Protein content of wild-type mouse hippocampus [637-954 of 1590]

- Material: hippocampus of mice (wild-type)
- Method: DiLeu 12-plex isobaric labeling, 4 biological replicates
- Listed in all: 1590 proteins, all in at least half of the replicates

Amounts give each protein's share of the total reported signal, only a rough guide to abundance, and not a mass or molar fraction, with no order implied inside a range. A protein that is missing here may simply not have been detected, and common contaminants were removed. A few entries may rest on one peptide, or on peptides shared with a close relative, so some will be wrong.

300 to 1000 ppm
- Aars1, Alanine--tRNA ligase, cytoplasmic
- Acad9, Complex I assembly factor ACAD9, mitochondrial
- Acot2, Acyl-coenzyme A thioesterase 2, mitochondrial
- Acsbg1, Long-chain-fatty-acid--CoA ligase ACSBG1
- Actc1, Actin, alpha cardiac muscle 1
- Actr1b, Beta-centractin
- Actr3b, Actin-related protein 3B
- Adam11, Disintegrin and metalloproteinase domain-containing protein 11
- Adam22, Disintegrin and metalloproteinase domain-containing protein 22
- Add3, Gamma-adducin
- Ahcy, Adenosylhomocysteinase
- Ak3, GTP:AMP phosphotransferase AK3, mitochondrial
- Akr1a1, Aldo-keto reductase family 1 member A1
- Akr7a2, Aflatoxin B1 aldehyde reductase member 2
- Aldh1l1, Cytosolic 10-formyltetrahydrofolate dehydrogenase
- Alyref, THO complex subunit 4
- Ap3d1, AP-3 complex subunit delta-1
- Arhgap1, Rho GTPase-activating protein 1
- Arpc3, Actin-related protein 2/3 complex subunit 3
- Aspa, Aspartoacylase
- Atp5me, ATP synthase F(0) complex subunit e, mitochondrial
- Atp6v1f, V-type proton ATPase subunit F
- Bcat1, Branched-chain-amino-acid aminotransferase, cytosolic
- Brk1, Protein BRICK1
- Brsk2, Serine/threonine-protein kinase BRSK2
- Bsg, Basigin
- Cadm4, Cell adhesion molecule 4
- Cd81, CD81 antigen
- Cdc37, Hsp90 co-chaperone Cdc37
- Cdc42, Cell division control protein 42 homolog
- Cldn11, Claudin-11
- Cndp2, Cytosolic non-specific dipeptidase
- Col4a1, Collagen alpha-1(IV) chain
- Cops2, COP9 signalosome complex subunit 2
- Cops4, COP9 signalosome complex subunit 4
- Cops6, COP9 signalosome complex subunit 6
- Cotl1, Coactosin-like protein
- Cryab, Alpha-crystallin B chain
- Csnk2b, Casein kinase II subunit beta
- Ctbp1, C-terminal-binding protein 1
- Ctsb, Cathepsin B
- Ctsd, Cathepsin D
- Cyrib, CYFIP-related Rac1 interactor B
- Dbnl, Drebrin-like protein
- Dctn3, Dynactin subunit 3
- Ddb1, DNA damage-binding protein 1
- Dhx9, ATP-dependent RNA helicase A
- Diras2, GTP-binding protein Di-Ras2
- Dnajc5, DnaJ homolog subfamily C member 5
- Dusp3, Dual specificity protein phosphatase 3
- Eef1b, Elongation factor 1-beta
- Eif4h, Eukaryotic translation initiation factor 4H
- Eif5a, Eukaryotic translation initiation factor 5A-1
- Eprs1, Bifunctional glutamate/proline--tRNA ligase
- Ermn, Ermin
- Fabp5, Fatty acid-binding protein 5
- Fus, RNA-binding protein FUS
- Gad2, Glutamate decarboxylase 2
- Get3, ATPase GET3
- Gja1, Gap junction alpha-1 protein
- Glod4, Glyoxalase domain-containing protein 4
- Gng7, Guanine nucleotide-binding protein G(I)/G(S)/G(O) subunit gamma-7
- Gpd1, Glycerol-3-phosphate dehydrogenase [NAD(+)], cytoplasmic
- Gpd1l, Glycerol-3-phosphate dehydrogenase 1-like protein
- Grhpr, Glyoxylate reductase/hydroxypyruvate reductase
- Grin2a, Glutamate receptor ionotropic, NMDA 2A
- Grm3, Metabotropic glutamate receptor 3
- H1-0, Histone H1.0
- H1-2, Histone H1.2
- Hacd3, Very-long-chain (3R)-3-hydroxyacyl-CoA dehydratase 3
- Hadhb, Trifunctional enzyme subunit beta, mitochondrial
- Hdhd2, Haloacid dehalogenase-like hydrolase domain-containing protein 2
- Hibadh, 3-hydroxyisobutyrate dehydrogenase, mitochondrial
- Hnrnpd, Heterogeneous nuclear ribonucleoprotein D0
- Hnrnpll, Heterogeneous nuclear ribonucleoprotein L-like
- Hnrnpul2, Heterogeneous nuclear ribonucleoprotein U-like protein 2
- Hprt1, Hypoxanthine-guanine phosphoribosyltransferase
- Hsd17b4, Peroxisomal multifunctional enzyme type 2
- Hspa2, Heat shock-related 70 kDa protein 2
- Ilf3, Interleukin enhancer-binding factor 3
- Impa1, Inositol monophosphatase 1
- Ivd, Isovaleryl-CoA dehydrogenase, mitochondrial
- Kcna2, Potassium voltage-gated channel subfamily A member 2
- Klc2, Kinesin light chain 2
- Kpnb1, Importin subunit beta-1
- Lap3, Cytosol aminopeptidase
- Lars1, Leucine--tRNA ligase, cytoplasmic
- Lgals1, Galectin-1
- Lmnb2, Lamin-B2
- Lonp1, Lon protease homolog, mitochondrial
- Lrp1, Prolow-density lipoprotein receptor-related protein 1
- Lypla2, Acyl-protein thioesterase 2
- Mapk3, Mitogen-activated protein kinase 3
- Mgll, Monoglyceride lipase
- Mgst3, Glutathione S-transferase 3, mitochondrial
- Mif, Macrophage migration inhibitory factor
- Mlf2, Myeloid leukemia factor 2
- Mtatp8, ATP synthase F(0) complex subunit 8
- Mtco1, Cytochrome c oxidase subunit 1
- Mtco2, Cytochrome c oxidase subunit 2
- Mthfd1, C-1-tetrahydrofolate synthase, cytoplasmic
- Mtnd1, NADH-ubiquinone oxidoreductase chain 1
- Mtnd4, NADH-ubiquinone oxidoreductase chain 4
- Myadm, Myeloid-associated differentiation marker
- Myl12b, Myosin regulatory light chain 12B
- Napa, Alpha-soluble NSF attachment protein
- Nars1, Asparagine--tRNA ligase, cytoplasmic
- Nceh1, Neutral cholesterol ester hydrolase 1
- Ncl, Nucleolin
- Ndrg1, Protein NDRG1
- Ndrg3, Protein NDRG3
- Ndufa13, NADH dehydrogenase [ubiquinone] 1 alpha subcomplex subunit 13
- Ndufa5, NADH dehydrogenase [ubiquinone] 1 alpha subcomplex subunit 5
- Ndufa6, NADH dehydrogenase [ubiquinone] 1 alpha subcomplex subunit 6
- Ndufa8, NADH dehydrogenase [ubiquinone] 1 alpha subcomplex subunit 8
- Ndufb4, NADH dehydrogenase [ubiquinone] 1 beta subcomplex subunit 4
- Ndufb6, NADH dehydrogenase [ubiquinone] 1 beta subcomplex subunit 6
- Ndufb8, NADH dehydrogenase [ubiquinone] 1 beta subcomplex subunit 8, mitochondrial
- Ndufs5, NADH dehydrogenase [ubiquinone] iron-sulfur protein 5
- Ndufs7, NADH dehydrogenase [ubiquinone] iron-sulfur protein 7, mitochondrial
- Nebl, LIM zinc-binding domain-containing Nebulette
- Nipsnap1, Protein NipSnap homolog 1
- Nptx1, Neuronal pentraxin-1
- Nsfl1c, NSFL1 cofactor p47
- Ntm, Neurotrimin
- Ogt, UDP-N-acetylglucosamine--peptide N-acetylglucosaminyltransferase 110 kDa subunit
- Pa2g4, Proliferation-associated protein 2G4
- Pacs1, Phosphofurin acidic cluster sorting protein 1
- Pak3, Serine/threonine-protein kinase PAK 3
- Pcbp2, Poly(rC)-binding protein 2
- Pdcd6, Programmed cell death protein 6
- Phpt1, 14 kDa phosphohistidine phosphatase
- Pi4ka, Phosphatidylinositol 4-kinase alpha
- Pip4k2c, Phosphatidylinositol 5-phosphate 4-kinase type-2 gamma
- Ppa1, Inorganic pyrophosphatase
- Ppfia3, Liprin-alpha-3
- Ppm1a, Protein phosphatase 1A
- Ppm1h, Protein phosphatase 1H
- Ppp1cc, Serine/threonine-protein phosphatase PP1-gamma catalytic subunit
- Ppp5c, Serine/threonine-protein phosphatase 5
- Prkar1a, cAMP-dependent protein kinase type I-alpha regulatory subunit
- Prodh, Proline dehydrogenase 1, mitochondrial
- Prrt2, Proline-rich transmembrane protein 2
- Psap, Prosaposin
- Psd3, PH and SEC7 domain-containing protein 3
- Psma4, Proteasome subunit alpha type-4
- Psma5, Proteasome subunit alpha type-5
- Psmb1, Proteasome subunit beta type-1
- Psmb3, Proteasome subunit beta type-3
- Psmb4, Proteasome subunit beta type-4
- Psmc5, 26S proteasome regulatory subunit 8
- Psmd7, 26S proteasome non-ATPase regulatory subunit 7
- Rab10, Ras-related protein Rab-10
- Rab35, Ras-related protein Rab-35
- Rab3c, Ras-related protein Rab-3C
- Rab6a, Ras-related protein Rab-6A
- Rad23b, UV excision repair protein RAD23 homolog B
- Rala, Ras-related protein Ral-A
- Rap1b, Ras-related protein Rap-1b
- Rida, 2-iminobutanoate/2-iminopropanoate deaminase
- Rpl11, Large ribosomal subunit protein uL5
- Rpl13, Large ribosomal subunit protein eL13
- Rpl18, Large ribosomal subunit protein eL18
- Rpl19, Large ribosomal subunit protein eL19
- Rpl24, Large ribosomal subunit protein eL24
- Rpl34, Large ribosomal subunit protein eL34
- Rpl35, Large ribosomal subunit protein uL29
- Rpl35a, Large ribosomal subunit protein eL33
- Rplp0, Large ribosomal subunit protein uL10
- Rplp2, Large ribosomal subunit protein P2
- Rps13, Small ribosomal subunit protein uS15
- Rps26, Small ribosomal subunit protein eS26
- Rps3a, Small ribosomal subunit protein eS1
- Rps6, Small ribosomal subunit protein eS6
- Rps7, Small ribosomal subunit protein eS7
- Rps8, Small ribosomal subunit protein eS8
- Rps9, Small ribosomal subunit protein uS4
- Rpsa, Small ribosomal subunit protein uS2
- Sacm1l, Phosphatidylinositol-3-phosphatase SAC1
- Sar1b, Small COPII coat GTPase SAR1B
- Sars1, Serine--tRNA ligase, cytoplasmic
- Scn2a, Sodium channel protein type 2 subunit alpha
- Scrn1, Secernin-1
- Sdhc, Succinate dehydrogenase cytochrome b560 subunit, mitochondrial
- Septin2, Septin-2
- Septin4, Septin-4
- Sfxn5, Sideroflexin-5
- Sgip1, SH3-containing GRB2-like protein 3-interacting protein 1
- Shisa6, Protein shisa-6
- Slc2a3, Solute carrier family 2, facilitated glucose transporter member 3
- Slc32a1, Vesicular inhibitory amino acid transporter
- Slc6a7, Sodium-dependent proline transporter
- Slc8a2, Sodium/calcium exchanger 2
- Srsf1, Serine/arginine-rich splicing factor 1
- Stx12, Syntaxin-12
- Stx1a, Syntaxin-1A
- Stxbp5, Syntaxin-binding protein 5
- Syngr1, Synaptogyrin-1
- Synj2bp, Synaptojanin-2-binding protein
- Timm10, Mitochondrial import inner membrane translocase subunit Tim10
- Tmod2, Tropomodulin-2
- Trim2, Tripartite motif-containing protein 2
- Tspan7, Tetraspanin-7
- Tst, Thiosulfate sulfurtransferase
- Tuba1a, Tubulin alpha-1A chain
- Tubb4a, Tubulin beta-4A chain
- Tubb5, Tubulin beta-5 chain
- Twf2, Twinfilin-2
- Ube2o, (E3-independent) E2 ubiquitin-conjugating enzyme UBE2O
- Ubqln1, Ubiquilin-1
- Uchl1, Ubiquitin carboxyl-terminal hydrolase isozyme L1
- Ugp2, UTP--glucose-1-phosphate uridylyltransferase
- Uqcrh, Cytochrome b-c1 complex subunit 6, mitochondrial
- Usp9x, Ubiquitin carboxyl-terminal hydrolase 9X
- Wasf3, Actin-binding protein WASF3
- Wdr37, WD repeat-containing protein 37
- Ywhaq, 14-3-3 protein theta

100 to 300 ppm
- Abhd12, Lysophosphatidylserine lipase ABHD12
- Abi1, Abl interactor 1
- Adh5, Alcohol dehydrogenase class-3
- Aldh4a1, Delta-1-pyrroline-5-carboxylate dehydrogenase, mitochondrial
- Ap2s1, AP-2 complex subunit sigma
- Apoa2, Apolipoprotein A-II
- Arpc5, Actin-related protein 2/3 complex subunit 5
- Atp5mg, ATP synthase F(0) complex subunit g, mitochondrial
- Calb2, Calretinin
- Capn2, Calpain-2 catalytic subunit
- Cbr4, 3-oxoacyl-[acyl-carrier-protein] reductase
- Cmas, N-acylneuraminate cytidylyltransferase
- Cmpk1, UMP-CMP kinase
- Cntnap2, Contactin-associated protein-like 2
- Col1a1, Collagen alpha-1(I) chain
- Coq9, Ubiquinone biosynthesis protein COQ9, mitochondrial
- Cox6a1, Cytochrome c oxidase subunit 6A1, mitochondrial
- Cplx2, Complexin-2
- Crip2, Cysteine-rich protein 2
- Dbi, Acyl-CoA-binding protein
- Ddx3x, ATP-dependent RNA helicase DDX3X
- Eif4a1, Eukaryotic initiation factor 4A-I
- Eif4b, Eukaryotic translation initiation factor 4B
- Ergic2, Endoplasmic reticulum-Golgi intermediate compartment protein 2
- Fbxl16, F-box/LRR-repeat protein 16
- Fech, Ferrochelatase, mitochondrial
- Gabrb1, Gamma-aminobutyric acid receptor subunit beta-1
- Gnai1, Guanine nucleotide-binding protein G(i) subunit alpha-1
- Gnas, Guanine nucleotide-binding protein G(s) subunit alpha isoforms short
- Gnb5, Guanine nucleotide-binding protein subunit beta-5
- Gng2, Guanine nucleotide-binding protein G(I)/G(S)/G(O) subunit gamma-2
- Gng3, Guanine nucleotide-binding protein G(I)/G(S)/G(O) subunit gamma-3
- Gpx4, Phospholipid hydroperoxide glutathione peroxidase GPX4
- Gria4, Glutamate receptor 4
- Hepacam, Hepatic and glial cell adhesion molecule
- Hpcal4, Hippocalcin-like protein 4
- Iqsec2, IQ motif and SEC7 domain-containing protein 2
- Islr2, Immunoglobulin superfamily containing leucine-rich repeat protein 2
- Jam3, Junctional adhesion molecule C
- Kcnma1, Calcium-activated potassium channel subunit alpha-1
- Kctd12, BTB/POZ domain-containing protein KCTD12
- Khdrbs1, KH domain-containing, RNA-binding, signal transduction-associated protein 1
- Madd, MAP kinase-activating death domain protein
- Maob, Amine oxidase [flavin-containing] B
- Map1lc3b, Microtubule-associated protein 1 light chain 3 beta
- Map6d1, MAP6 domain-containing protein 1
- Mcts1, Malignant T-cell-amplified sequence 1
- Mink1, Misshapen-like kinase 1
- mt-Co3, Cytochrome c oxidase subunit 3
- Myo18a, Unconventional myosin-XVIIIa
- Nap1l1, Nucleosome assembly protein 1-like 1
- Nbea, Neurobeachin
- Ndufa2, NADH dehydrogenase [ubiquinone] 1 alpha subcomplex subunit 2
- Ndufv2, NADH dehydrogenase [ubiquinone] flavoprotein 2, mitochondrial
- Negr1, Neuronal growth regulator 1
- Nherf1, Na(+)/H(+) exchange regulatory cofactor NHE-RF1
- Nipsnap2, Protein NipSnap homolog 2
- Nrxn3, Neurexin-3
- Pals2, Protein PALS2
- Pgls, 6-phosphogluconolactonase
- Picalm, Phosphatidylinositol-binding clathrin assembly protein
- Ppp1r11, E3 ubiquitin-protein ligase PPP1R11
- Prkca, Protein kinase C alpha type
- Prmt8, Protein arginine N-methyltransferase 8
- Prpf19, Pre-mRNA-processing factor 19
- Psma2, Proteasome subunit alpha type-2
- Psmb2, Proteasome subunit beta type-2
- Psmd4, 26S proteasome non-ATPase regulatory subunit 4
- Rab21, Ras-related protein Rab-21
- Rcn2, Reticulocalbin-2
- Rgs7, Regulator of G-protein signaling 7
- Rimbp2, RIMS-binding protein 2
- Rpl17, Large ribosomal subunit protein uL22
- Rpl27a, Large ribosomal subunit protein uL15
- Rpl36a, Large ribosomal subunit protein eL42
- Rps10, Small ribosomal subunit protein eS10
- Rps14, Small ribosomal subunit protein uS11
- Rps17, Small ribosomal subunit protein eS17
- Rps2, Small ribosomal subunit protein uS5
- Sec14l2, SEC14-like protein 2
- Serbp1, SERPINE1 mRNA-binding protein 1
- Serpina1d, Alpha-1-antitrypsin 1-4
- Serpina1e, Alpha-1-antitrypsin 1-5
- Slc25a1, Tricarboxylate transport protein, mitochondrial
- Slc25a23, Mitochondrial adenyl nucleotide antiporter SLC25A23
- Slc6a1, Sodium- and chloride-dependent GABA transporter 1
- Slc6a17, Sodium-dependent neutral amino acid transporter SLC6A17
- Slc7a8, Large neutral amino acids transporter small subunit 2
- Sms, Spermine synthase
- Snrpb, Small nuclear ribonucleoprotein-associated protein B
- Src, Proto-oncogene tyrosine-protein kinase Src
- Srsf7, Serine/arginine-rich splicing factor 7
- Sugt1, Protein SGT1 homolog
- Tbc1d24, TBC1 domain family member 24
- Tinagl1, Tubulointerstitial nephritis antigen-like
- Tmem33, Transmembrane protein 33
- Tpt1, Translationally-controlled tumor protein
- Ttyh1, Protein tweety homolog 1
- Ube2k, Ubiquitin-conjugating enzyme E2 K
- Uqcr10, Cytochrome b-c1 complex subunit 9
- Vps26b, Vacuolar protein sorting-associated protein 26B